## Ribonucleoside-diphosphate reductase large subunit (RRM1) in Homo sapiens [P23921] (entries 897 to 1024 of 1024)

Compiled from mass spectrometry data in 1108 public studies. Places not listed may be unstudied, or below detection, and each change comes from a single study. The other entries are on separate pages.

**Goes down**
  immortalized human skeletal muscle cells (7304.1 line) in differentiation medium vs immortalized human skeletal muscle cells (7304.1 line) in proliferation medium; differentiation medium vs proliferation medium: 1.6-fold (n=3)
  primary human myotubes differentiated in culture from skeletal muscle myoblasts in serum-free medium; day 10 vs day 1 of differentiation, without IGF1: 2.4-fold (n=4)
  primary human myotubes differentiated in culture from skeletal muscle myoblasts in serum-free medium; day 10 vs day 1 of differentiation, with IGF1: 1.9-fold (n=4)
  human NB1 neuroblastoma cells; ALKAL2 with lorlatinib vs ALKAL2 alone, 24 h: 1.4-fold (n=2)
  human NCI-H1944 lung adenocarcinoma cells; IFN-γ (48 h) vs no IFN-γ, both with negative control siRNA: 2-fold (n=3)
  human NCI-H1944 lung adenocarcinoma cells; IFN-γ (48 h) vs no IFN-γ, both with PTP4A1 siRNA: 2.2-fold (n=3)
  human NCI-H660 cells; compound T (48 h) vs DMSO: 1.7-fold (n=3)
  iPSC-derived neural stem cells from human donors; 3D neurosphere culture vs 2D monolayer culture: 1.5-fold (n=5)
  human OMM2.5 uveal melanoma cells expressing Cas9 with a doxycycline-inducible CDS2 sgRNA; doxycycline-induced CDS2 knockout vs DMSO vehicle: 2.5-fold (n=3)
  human high-grade serous ovarian cancer cells; BCL2 inhibitor (72 h) vs DMSO: 1.9-fold (n=3)
  human high-grade serous ovarian cancer cells; MEK inhibitor (72 h) vs DMSO: 1.6-fold (n=3)
  pancreatic cells differentiated in vitro from human embryonic stem cell line HUES8; day 59 duct-like organoids vs day 13 pancreatic progenitors: 2.2-fold (n=3)
  human PaTu-8902 pancreatic cancer cells; 5 uM brequinar (24 h) vs DMSO: 1.5-fold (n=3)
  human PaTu-8902 pancreatic cancer cells; 500 nM brequinar (7 days) vs DMSO: 2.3-fold (n=3)
  human PaTu-8902 pancreatic cancer cells; 5 uM brequinar (7 days) vs DMSO: 3.5-fold (n=3)
  human PC-3 prostate cancer cells; β-boswellic acid (50 µM, 48 h) vs untreated: 1.7-fold (n=3)
  orthotopic tumours from human VCaP prostate cancer cells grown in the prostate of male nude mice; castration-resistant VCaP-CR vs hormone-naive VCaP tumours: 2.6-fold (n=3)
  human RC-K8 lymphoma cell clones; ZNF217 knockout vs wild type: 1.7-fold (n=4)
  human erythrocytes isolated from peripheral blood vs human circulating reticulocytes isolated from peripheral blood; erythrocytes vs circulating reticulocytes: 8.6-fold (n=4)
  human ReNcell neural stem cells differentiated into neurons; day 3 vs day 0 of neuronal induction, 2D culture: 1.9-fold (n=2)
  human ReNcell neural stem cells differentiated into neurons; day 8 vs day 0 of neuronal induction, 2D culture: 3-fold (n=2)
  human ReNcell neural stem cells differentiated into neurons; day 18 vs day 0 of neuronal induction, 2D culture: 2.9-fold (n=2)
  human ReNcell neural stem cells differentiated into neurons; day 8 vs day 0 of neuronal induction, 3D culture: 1.7-fold (n=2)
  human ReNcell neural stem cells differentiated into neurons; day 18 vs day 0 of neuronal induction, 3D culture: 1.7-fold (n=2)
  human RPE1 cells arrested in G1 with palbociclib; palbociclib 6 days vs 2 days: 1.3-fold (n=3)
  human SEM B-cell acute lymphoblastic leukemia cells carrying an auxin-inducible degron on CTCF; CTCF degradation by IAA (48 h) vs untreated: 1.3-fold (n=3)
  in vitro differentiated human SGBS adipocytes; rosiglitazone vs DMSO (4 days): 1.9-fold (n=4)
  in vitro differentiated human SGBS adipocytes; 10 µM TBBPA vs DMSO (4 days): 2.3-fold (n=4)
  in vitro differentiated human SGBS adipocytes; 10 µM TBBPS vs DMSO (4 days): 1.8-fold (n=4)
  in vitro differentiated human SGBS adipocytes; 10 µM TCBPA vs DMSO (4 days): 2.3-fold (n=4); this study has 5 more such comparisons
  human SH-SY5Y neuroblastoma cells; retinoic acid (7 days) vs vehicle: 3.1-fold (n=3)
  human SH-SY5Y neuroblastoma cells; differentiated vs undifferentiated, wild type: 2.6-fold (n=3)
  human SH-SY5Y neuroblastoma cells; FT671 vs DMSO, undifferentiated: 2-fold (n=3)
  human SH-SY5Y neuroblastoma cells; retinoic acid in 10% FBS for 6 days vs undifferentiated: 3.9-fold (n=3)
  human SH-SY5Y neuroblastoma cells; retinoic acid then retinoic acid plus TPA in 10% FBS for 6 days vs undifferentiated: 9.6-fold (n=3)
  human SH-SY5Y neuroblastoma cells; retinoic acid in 3% FBS for 6 days vs undifferentiated: 3.7-fold (n=3)
  human SH-SY5Y neuroblastoma cells; retinoic acid then retinoic acid plus TPA in 3% FBS for 6 days vs undifferentiated: 6.1-fold (n=3)
  human SH-SY5Y neuroblastoma cells; differentiation for 10 days vs undifferentiated, wild type: 7.7-fold (n=3)
  human SK-MEL-2 melanoma cells; CDS2 knockout vs control sgRNA: 1.6-fold (n=4)
  patient-derived SU-DIPGXIII diffuse midline glioma cells; FB23-2 (8 µM, 24 h) vs DMSO: 1.8-fold (n=3)
  human SW620 colorectal cancer cells; oxaliplatin vs untreated, both with scramble siRNA: 5.8-fold (n=3)
  human SW620 colorectal cancer cells; oxaliplatin vs untreated, both with OGT knockdown: 20-fold (n=3)
  human SW620 colorectal adenocarcinoma cells vs human SW480 colorectal adenocarcinoma cells; SW620 vs SW480 cells: 1.4-fold (n=3)
  undifferentiated human THP-1 monocytic cells; 20 nm ammonium gold nanoparticles (15 µg/mL, 24 h) vs untreated: 1.8-fold (n=3)
  human THP-1 monocytic cells; LPS (100 ng/ml, 24 h) vs untreated: 2.2-fold (n=3)
  human CAPN2-knockout THP-1 cells; PMA (24 h) vs untreated, in CAPN2 knockout cells: 4.5-fold (n=4)
  culture supernatant of human THP-1 cells; TNF plus cycloheximide (4 h) vs before treatment: 2.6-fold (n=4)
  culture supernatant of human THP-1 cells; TNF plus cycloheximide (24 h) vs before treatment: 7.4-fold (n=4)
  PMA-differentiated human THP-1 macrophages vs human THP-1 cells; PMA-differentiated M0 macrophages vs undifferentiated THP-1 monocytes: 5.3-fold (n=3)
  small extracellular vesicles from human triple-negative breast cancer cells; chloroquine vs untreated, both in MAP1LC3B knockout: 1.4-fold (n=2)
  human U1 promonocytic cells latently infected with HIV-1; prostratin vs untreated: 1.5-fold (n=3)
  human U1 promonocytic cells latently infected with HIV-1; DON vs untreated: 1.6-fold (n=3)
  human U1 promonocytic cells latently infected with HIV-1; DON plus prostratin vs untreated: 1.9-fold (n=3)
  human U2OS osteosarcoma cells; Nutlin-3a (24 h) vs DMSO, in RFX7 knock-out cells: 1.5-fold (n=10)
  human U937 promonocytic cells; prostratin vs untreated: 1.7-fold (n=3)
  human U937 promonocytic cells; DON vs untreated: 1.7-fold (n=3)
  human U937 promonocytic cells; DON plus prostratin vs untreated: 2.1-fold (n=3)
  primary human umbilical vein endothelial cells (HUVEC); 1 mM glyoxal (48 h) vs untreated: 2.1-fold (n=4)
  primary human umbilical vein endothelial cells (HUVEC) cultured in vitro; 1 mM glyoxal (48 h) vs untreated: 1.5-fold (n=4)
  human UM-Chor1 chordoma cells expressing Cas9; TBXT-inhibiting DARPin D4 vs control DARPin E3_5, both with non-targeting sgRNA: 1.8-fold (n=3)
  human UM-Chor1 chordoma cells expressing Cas9; TBXT-inhibiting DARPin D4 vs control DARPin E3_5, both with IGFBP3 knockout: 2.1-fold (n=3)
  human VL-17A cells (HepG2 derivative overexpressing alcohol dehydrogenase and CYP2E1); 100 mM ethanol for 48 h vs untreated: 1.6-fold (n=5)
  human WaGa Merkel cell carcinoma cells; TA shRNA knockdown vs no knockdown, both with doxycycline for 9 days: 4.3-fold (n=3)
  human WaGa Merkel cell carcinoma cells; TA shRNA knockdown vs wild type (10 days): 3.8-fold (n=3)
  human WI-38 fibroblast cells; aging vs control: 5.4-fold

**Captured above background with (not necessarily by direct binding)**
  anti-FLAG pull-downs from human AC16 cardiomyocytes; FLAG-PLIN5 pull-down vs FLAG-β-Gal pull-down: 2.8-fold (n=3)
  co-immunoprecipitates from transfected human cells; IL-23alpha co-IP vs empty vector, both UV-irradiated: 4.2-fold (n=3)
  immunoprecipitates from DSP-crosslinked human HCT116 cells; anti-Protrudin immunoprecipitation vs no-antibody control: 3.1-fold (n=3)
  anti-Strep pull-downs from human HEK293 Flp-In T-REx cells inducibly expressing SH-tagged bait; SH-SZT2 pull-down (starved) vs SH-GFP pull-down: 9.5-fold (n=6)
  streptavidin pull-downs of probe-labeled proteins from HEK293 cell lysate; 10 µM P4:30 probe vs DMSO without probe: 2-fold (n=4, technical repeats)
  streptavidin pull-downs of APEX-ABCC4 proximity labeling in ABCC4-knockout HEK293 cells; APEX-ABCC4 vs knockout cells without APEX construct, DMSO-treated: quantified only in ABCC4 DMSO (n=2)
  streptavidin pull-downs of probe-labelled HEK293 cell lysate; alkyne probe ABP865 pull-down vs DMSO: 8.3-fold (n=3)
  anti-GFP pull-downs from human HEK293 cells; GFP-NRBP1 pull-down vs wild-type cells (no GFP), untreated: 2-fold (n=5, technical repeats)
  anti-HA pull-downs from human HEK293T AIFM1 knockout cells; AIFM1-HA pull-down vs mock: 2.1-fold (n=4)
  Strep-Tactin pull-downs from human HEK293T cells; AKAP2 pull-down vs empty vector pull-down: 3.5-fold (n=3)
  anti-FLAG pull-downs from human HEK293T cells; NUDT5 Y74F-3xFlag pull-down vs untagged control pull-down: 2.5-fold (n=3, technical repeats)
  affinity purifications from human OVCAR5 cells; PPP4R3A-Venus vs Venus alone, V5 control cells, untreated: quantified only in V5 R3A (n=3)
  anti-GFP pull-downs from human U2OS cells; GFP-VPS4a pull-down vs GFP control pull-down: 2.9-fold (n=3)

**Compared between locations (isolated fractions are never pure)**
  Homo sapiens CD4+ T cells; nucleus vs cytosol, resting cells: 4.7-fold lower (n=3)
  Homo sapiens CD4+ T cells; membrane/organelle fraction vs cytosol, resting cells: 3.6-fold lower (n=3)
  FACS-sorted cells from human cerebral organoids carrying a DCX-YFP reporter; DCX-YFP high vs DCX-YFP negative cells, time point 1: 5.8-fold lower (n=3)
  microdissected layers of human developing neocortex; cortical plate vs ventricular zone: 6.3-fold lower (n=4, technical repeats)
  Homo sapiens cultured cells; nucleus vs cytoplasm in mock-infected cells: 12-fold lower (n=4)
  conditioned medium of human DiFi colorectal cancer cells; supermeres vs extracellular vesicle pellet, 2D culture: 3.2-fold lower (n=3)
  conditioned medium of human DiFi colorectal cancer cells; supermeres vs extracellular vesicle pellet, 3D culture: 12-fold lower (n=3)
  Homo sapiens; embryonic stem cells vs foreskin fibroblasts: 8.3-fold higher (n=3)
  Homo sapiens foreskin fibroblasts; nuclear vs cytoplasmic fraction, mock-infected: 10-fold lower (n=3)
  Homo sapiens HEK293F cells; nuclear fraction vs cytoplasmic fraction: 13-fold lower (n=4)
  human HEK293T cells expressing cleavable epitope-tagged REEP5; microsomes vs cell lysate: 1.4-fold lower (n=3)
  human HEK293T cells expressing cleavable epitope-tagged SEC61b; microsomes vs cell lysate: 1.4-fold lower (n=3)
  Homo sapiens; HepG2 cells vs PH5CH hepatocytes: 2.9-fold lower (n=3)
  Homo sapiens; HT-29 cells vs iPSCs: 1.5-fold higher (n=3)
  Homo sapiens; Huh-7 Lunet hepatoma cells vs HEK293 cells: 1.7-fold lower (n=4)
  Homo sapiens; HUVECs vs iPSCs: 1.9-fold lower (n=3)
  Homo sapiens; KURAMOCHI vs NIHOVCAR3 cells: 2.2-fold lower (n=6)
  Homo sapiens; KURAMOCHI vs CAOV3 cells: 2.2-fold higher (n=6)
  Homo sapiens; low-density vs normal-density neutrophils, both from G-CSF-treated donors: 7.3-fold higher (n=6)
  Homo sapiens; low-density vs normal-density neutrophils, both after surgery: 13-fold higher (n=4)
  Homo sapiens; MCF-7 vs HEK293 cells: 2-fold lower (n=3)
  extracellular vesicles from human MDA-MB-231 breast cancer cells; MoVes vs small EVs: 1.5-fold lower (n=3)
  human neural stem cells; nucleus vs whole cell input: 3.7-fold lower (n=4)
  human neural stem cells; nucleus vs cytosol: 4.4-fold lower (n=4)
  Homo sapiens; hSYN1::dTomato+ neurons vs SOX2::EGFP+ progenitors at day 40: 2.9-fold lower (n=3)
  Homo sapiens; hSYN1::dTomato+ neurons vs SOX2::EGFP+ progenitors at day 60: 2.5-fold lower (n=3)
  Homo sapiens; hSYN1::dTomato+ neurons vs SOX2::EGFP+ progenitors at day 90: 2.8-fold lower (n=3)
  Homo sapiens; hSYN1::dTomato+ neurons vs SOX2::EGFP+ progenitors at day 120: 3.2-fold lower (n=3)
  Homo sapiens; PC3 vs 22RV1 cells, both vehicle controls in full medium: 1.7-fold higher (n=2)
  Homo sapiens; RKO cells vs iPSCs: 2-fold higher (n=3)
  human SW480 colorectal cancer cells; small extracellular vesicles vs cell lysate: 5.5-fold lower (n=3)
  human SW480 colorectal cancer cells; large extracellular vesicles vs cell lysate: 4-fold lower (n=3)
  human SW480 colorectal cancer cells; small membrane-bound remnants vs cell lysate: 1.8-fold lower (n=3)
  human SW620 colorectal cancer cells; small extracellular vesicles vs cell lysate: 4.4-fold lower (n=3)
  human SW620 colorectal cancer cells; large extracellular vesicles vs cell lysate: 2-fold lower (n=3)

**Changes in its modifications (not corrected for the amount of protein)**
  K149 acetylation (P23921): human HAP1 cells; HDAC3 knockout with catalytically inactive HDAC3 vs wild type: 1.5-fold lower (n=3)
  K376 acetylation (P23921): human HAP1 cells; HDAC3 knockout with catalytically inactive HDAC3 vs wild type: 1.4-fold lower (n=3)
  K424 acetylation (P23921): human HAP1 cells; HDAC3 knockout with catalytically inactive HDAC3 vs wild type: 1.3-fold lower (n=3)
  K465 acetylation (P23921): human HAP1 cells; HDAC3 knockout with catalytically inactive HDAC3 vs wild type: 1.6-fold lower (n=3)
  K496 acetylation (P23921): human HAP1 cells; HDAC3 knockout with catalytically inactive HDAC3 vs wild type: 1.5-fold lower (n=3)
  K590 acetylation (P23921): human HAP1 cells; HDAC3 knockout with catalytically inactive HDAC3 vs wild type: 1.7-fold lower (n=3)
  K693 acetylation (P23921): human HAP1 cells; HDAC3 knockout with catalytically inactive HDAC3 vs wild type: 1.7-fold lower (n=3)
  K754 acetylation (P23921): human HAP1 cells; HDAC3 knockout with catalytically inactive HDAC3 vs wild type: 1.5-fold lower (n=3)
  K762 acetylation (P23921): human HAP1 cells; HDAC3 knockout with catalytically inactive HDAC3 vs wild type: 1.7-fold lower (n=3)
  K770 acetylation (P23921): human HAP1 cells; HDAC3 knockout with catalytically inactive HDAC3 vs wild type: 1.7-fold lower (n=3)
  K88 acetylation (P23921): human HAP1 cells; HDAC3 knockout with catalytically inactive HDAC3 vs wild type: 1.6-fold lower (n=3)
  S780 phosphorylation (P23921): human PANC-1 pancreatic carcinoma cells; vvDD-IL2 vaccinia virus infection vs mock: 1.9-fold higher (n=4)
  T751 phosphorylation (P23921): human HaCaT cells; 10% serum (10 min) vs untreated: 5.3-fold higher (n=4)
  T751 phosphorylation (P23921): human pluripotent stem cells differentiating into cerebral organoids; 4 days vs 0 min of differentiation: 1.4-fold higher (n=4)
  Y232 phosphorylation (P23921): human K562 chronic myeloid leukemia cells and their imatinib-resistant derivative ImR; imatinib vs untreated in K562: 2.4-fold lower (n=4)